**Proteins in formalin-fixed paraffin-embedded human duodenal biopsies (1 to 212 of 1487)**

Duodenal biopsies taken during routine endoscopy were formalin-fixed, paraffin-embedded and sectioned onto glass slides, then scraped off for protein extraction and label-free mass spectrometry. The study was developing proteome-based scores of mucosal remodeling in celiac disease, where gluten triggers villous atrophy and crypt hyperplasia in the small intestine. The biopsies here come from a methods-testing set, and whether each donor had celiac disease cannot be told apart.

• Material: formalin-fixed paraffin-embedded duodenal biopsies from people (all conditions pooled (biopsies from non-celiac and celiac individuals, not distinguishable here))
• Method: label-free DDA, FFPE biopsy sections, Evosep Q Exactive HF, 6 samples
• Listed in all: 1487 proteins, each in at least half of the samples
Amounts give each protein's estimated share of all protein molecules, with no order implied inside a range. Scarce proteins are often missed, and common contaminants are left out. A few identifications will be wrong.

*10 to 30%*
Histone H2A type 2-C (H2AC20/H2AC18/H2AC14/…).

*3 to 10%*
Actin, cytoplasmic 1 (ACTB/ACTG1); Histone H2B type 1-C/E/F/G/I (H2BC4/H2BC12L/H2BC12/…); Histone H3.3 (H3-3A/H3C15/H3-4/…); Histone H4 (H4C1); Hemoglobin subunit alpha (HBA1); Hemoglobin subunit beta (HBB).

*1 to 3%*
Fatty acid-binding protein, liver (FABP1); Keratin, type II cytoskeletal 8 (KRT8); Ubiquitin-ribosomal protein eL40 fusion protein (UBA52/RPS27A/UBB/…).

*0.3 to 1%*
Anterior gradient protein 2 homolog (AGR2); Albumin (ALB); Aldehyde dehydrogenase 1A1 (ALDH1A1); Fructose-bisphosphate aldolase B (ALDOB); ATP synthase F(1) complex subunit alpha, mitochondrial (ATP5F1A); ATP synthase F(1) complex subunit beta, mitochondrial (ATP5F1B); Calmodulin-3 (CALM3/CALM2/CALM1); Carbonyl reductase [NADPH] 1 (CBR1); Cofilin-1 (CFL1); Defensin-6 (DEFA6).
Elongation factor 1-alpha 1 (EEF1A1/EEF1A1P5/EEF1A2); Glyceraldehyde-3-phosphate dehydrogenase (GAPDH); Glutathione S-transferase A2 (GSTA2); Histone H1.3 (H1-3); Immunoglobulin heavy constant alpha 1 (IGHA1); Immunoglobulin kappa constant (IGKC); Keratin, type I cytoskeletal 19 (KRT19); Keratin, type I cytoskeletal 20 (KRT20); Cytochrome c oxidase subunit 2 (MT-CO2); Profilin-1 (PFN1).
Peptidyl-prolyl cis-trans isomerase A (PPIA); Peroxiredoxin-1 (PRDX1); Retinol-binding protein 2 (RBP2); Eosinophil cationic protein (RNASE3); Protein S100-A6 (S100A6); Tubulin alpha-1B chain (TUBA1B); Tubulin beta chain (TUBB); Thioredoxin (TXN); Vimentin (VIM); 14-3-3 protein zeta/delta (YWHAZ).

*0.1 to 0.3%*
Long-chain-fatty-acid--CoA ligase 5 (ACSL5); Actin, alpha cardiac muscle 1 (ACTC1/ACTA1); Alpha-actinin-4 (ACTN4); Aldo-keto reductase family 1 member B10 (AKR1B10); Aldo-keto reductase family 1 member C3 (AKR1C3/AKR1C1); Annexin A2 (ANXA2/ANXA2P2); Annexin A4 (ANXA4); Annexin A5 (ANXA5); Apolipoprotein A-IV (APOA4); Apolipoprotein C-III (APOC3); ADP-ribosylation factor 3 (ARF3/ARF1); Actin-related protein 2/3 complex subunit 4 (ARPC4); ATP synthase F(0) complex subunit f, mitochondrial (ATP5MF); Cocaine esterase (CES2); Calcium-activated chloride channel regulator 1 (CLCA1); Cytosolic non-specific dipeptidase (CNDP2); Collagen alpha-1(VI) chain (COL6A1).
Collagen alpha-2(VI) chain (COL6A2); Collagen alpha-3(VI) chain (COL6A3); Cytochrome c oxidase subunit 7A2, mitochondrial (COX7A2); Desmin (DES); Alpha-enolase (ENO1); Eosinophil peroxidase (EPX); Electron transfer flavoprotein subunit beta (ETFB); Fatty acid-binding protein, intestinal (FABP2); Fatty acid-binding protein 5 (FABP5); Fructose-1,6-bisphosphatase 1 (FBP1); Glutathione S-transferase P (GSTP1); Histone H1.0 (H1-0); Histone H1.5 (H1-5); Histone H2A.V (H2AZ2/H2AZ1); Histone H3-7 (H3-7); Trifunctional enzyme subunit beta, mitochondrial (HADHB); Hemoglobin subunit delta (HBD).
Hydroxymethylglutaryl-CoA synthase, mitochondrial (HMGCS2); Heterogeneous nuclear ribonucleoprotein A1 (HNRNPA1/HNRNPA1L2); Heterogeneous nuclear ribonucleoproteins A2/B1 (HNRNPA2B1); Heterogeneous nuclear ribonucleoprotein K (HNRNPK); Heat shock protein HSP 90-alpha (HSP90AA1); Endoplasmin (HSP90B1); Endoplasmic reticulum chaperone BiP (HSPA5); Heat shock cognate 71 kDa protein (HSPA8); Heat shock protein beta-1 (HSPB1); 10 kDa heat shock protein, mitochondrial (HSPE1); Immunoglobulin gamma-1 heavy chain (IGHG1/IGHG3); Immunoglobulin heavy constant mu (IGHM); Immunoglobulin lambda constant 3 (IGLC3/IGLC2/IGLC6/…); Keratin, type I cytoskeletal 18 (KRT18); L-lactate dehydrogenase A chain (LDHA); Galectin-3 (LGALS3); Galectin-4 (LGALS4).
Prelamin-A/C (LMNA); Lysozyme C (LYZ); Malate dehydrogenase, mitochondrial (MDH2); Microsomal triglyceride transfer protein large subunit (MTTP); Myosin regulatory light chain 12A (MYL12A/MYL12B); Myosin light polypeptide 6 (MYL6); Marginal zone B- and B1-cell-specific protein (MZB1); Ornithine aminotransferase, mitochondrial (OAT); Protein disulfide-isomerase (P4HB); Phosphoenolpyruvate carboxykinase [GTP], mitochondrial (PCK2); Protein disulfide-isomerase A3 (PDIA3); Protein disulfide-isomerase A6 (PDIA6); Phosphatidylethanolamine-binding protein 1 (PEBP1); Peptidyl-prolyl cis-trans isomerase B (PPIB); Peroxiredoxin-2 (PRDX2); Peroxiredoxin-5, mitochondrial (PRDX5); Proteasome activator complex subunit 2 (PSME2).
Prothymosin alpha (PTMA); Regenerating islet-derived protein 3-alpha (REG3A); Large ribosomal subunit protein eL13 (RPL13); Large ribosomal subunit protein eL18 (RPL18); Large ribosomal subunit protein eL6 (RPL6); Large ribosomal subunit protein P2 (RPLP2); Small ribosomal subunit protein uS11 (RPS14); Small ribosomal subunit protein uS13 (RPS18); Small ribosomal subunit protein eS25 (RPS25); Small ribosomal subunit protein eS28 (RPS28); Small ribosomal subunit protein uS4 (RPS9); Small ribosomal subunit protein uS2 (RPSA); ADP/ATP translocase 2 (SLC25A5); Transgelin (TAGLN); Transgelin-2 (TAGLN2); Triokinase/FMN cyclase (TKFC); Thymosin beta-4 (TMSB4X).
Triosephosphate isomerase (TPI1); Tropomyosin alpha-3 chain (TPM3); Thioredoxin domain-containing protein 5 (TXNDC5); Villin-1 (VIL1).

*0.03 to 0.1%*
Medium-chain specific acyl-CoA dehydrogenase, mitochondrial (ACADM); Very long-chain specific acyl-CoA dehydrogenase, mitochondrial (ACADVL); Aconitate hydratase, mitochondrial (ACO2); Alcohol dehydrogenase 1C (ADH1C); Aldo-keto reductase family 1 member A1 (AKR1A1); Aldo-keto reductase family 7 member A3 (AKR7A3); Aldehyde dehydrogenase, mitochondrial (ALDH2); Fructose-bisphosphate aldolase A (ALDOA); Annexin A1 (ANXA1); Apolipoprotein A-I (APOA1); ADP-ribosylation factor 4 (ARF4).
Rho GDP-dissociation inhibitor 1 (ARHGDIA); Sodium/potassium-transporting ATPase subunit alpha-1 (ATP1A1); ATP synthase F(1) complex subunit gamma, mitochondrial (ATP5F1C); ATP synthase F(1) complex subunit delta, mitochondrial (ATP5F1D); ATP synthase peripheral stalk subunit d, mitochondrial (ATP5PD); ATP synthase peripheral stalk subunit OSCP, mitochondrial (ATP5PO); Collagen alpha-2(I) chain (COL1A2); Cytochrome c oxidase subunit 5A, mitochondrial (COX5A); Cytochrome c oxidase subunit 5B, mitochondrial (COX5B); Cytochrome c oxidase subunit 6C (COX6C); Carbamoyl-phosphate synthase [ammonia], mitochondrial (CPS1).
Citrate synthase, mitochondrial (CS); Cathepsin G (CTSG); Cytochrome c (CYCS); Elongation factor 2 (EEF2); Ezrin (EZR); Filamin-A (FLNA); Rab GDP dissociation inhibitor beta (GDI2); Guanine nucleotide-binding protein G(I)/G(S)/G(O) subunit gamma-12 (GNG12); Glucose-6-phosphate isomerase (GPI); Trifunctional enzyme subunit alpha, mitochondrial (HADHA); HLA class I histocompatibility antigen, A alpha chain (HLA-A).
Heterogeneous nuclear ribonucleoproteins C1/C2 (HNRNPC/HNRNPCL4/HNRNPCL1/…); Heat shock 70 kDa protein 1A (HSPA1A/HSPA1B); Stress-70 protein, mitochondrial (HSPA9); 60 kDa heat shock protein, mitochondrial (HSPD1); Isocitrate dehydrogenase [NADP] cytoplasmic (IDH1); Isocitrate dehydrogenase [NADP], mitochondrial (IDH2); LIM and SH3 domain protein 1 (LASP1); Major vault protein (MVP); Myosin-11 (MYH11); Myosin-9 (MYH9); Myosin regulatory light polypeptide 9 (MYL9).
Phosphoglycerate kinase 1 (PGK1); Prohibitin 1 (PHB1); Pyruvate kinase PKM (PKM); Trypsin-2 (PRSS2/PRSS3P2/PRSS1); Proteasome activator complex subunit 1 (PSME1); Ras-related protein Rab-1A (RAB1A/RAB1B); Receptor expression-enhancing protein 6 (REEP6); Large ribosomal subunit protein uL11 (RPL12); Large ribosomal subunit protein eL22 (RPL22); Large ribosomal subunit protein uL23 (RPL23A); Large ribosomal subunit protein eL24 (RPL24).
Large ribosomal subunit protein uL15 (RPL27A); Large ribosomal subunit protein eL31 (RPL31); Large ribosomal subunit protein uL30 (RPL7); Small ribosomal subunit protein eS10 (RPS10); Small ribosomal subunit protein uS15 (RPS13); Small ribosomal subunit protein uS9 (RPS16); Small ribosomal subunit protein eS19 (RPS19); Small ribosomal subunit protein eS26 (RPS26/RPS26P11); Small ribosomal subunit protein uS3 (RPS3); Small ribosomal subunit protein eS4, X isoform (RPS4X); Small ribosomal subunit protein uS7 (RPS5).
Small ribosomal subunit protein eS6 (RPS6); Small ribosomal subunit protein eS7 (RPS7); Small ribosomal subunit protein eS8 (RPS8); Protein SET (SET/SETSIP); Small nuclear ribonucleoprotein Sm D1 (SNRPD1); Serine/arginine-rich splicing factor 7 (SRSF7); Stathmin (STMN1); Activated RNA polymerase II transcriptional coactivator p15 (SUB1); Sulfotransferase 1A4 (SULT1A4/SULT1A3); Transforming growth factor-beta-induced protein ig-h3 (TGFBI); Tropomyosin alpha-1 chain (TPM1).
Tubulin alpha-1A chain (TUBA1A/TUBA3D/TUBA3C/…); Elongation factor Tu, mitochondrial (TUFM); Cytochrome b-c1 complex subunit 7 (UQCRB); Transitional endoplasmic reticulum ATPase (VCP); Non-selective voltage-gated ion channel VDAC1 (VDAC1); 14-3-3 protein epsilon (YWHAE).

Histones, hemoglobin and actin sit at the top; hemoglobin and the lower-ranked albumin come from blood retained in the tissue. Markers of the small-intestinal epithelium are well represented, including the enterocyte proteins FABP1, RBP2, ALDOB and sucrase-isomaltase, the Paneth cell defensin DEFA6, and the goblet cell proteins AGR2 and FCGBP. Immunoglobulin A heavy chain, immunoglobulin kappa light chain and eosinophil cationic protein point to plasma cells and eosinophils in the lamina propria. Values are each protein's molar share of the total identified protein, not absolute amounts.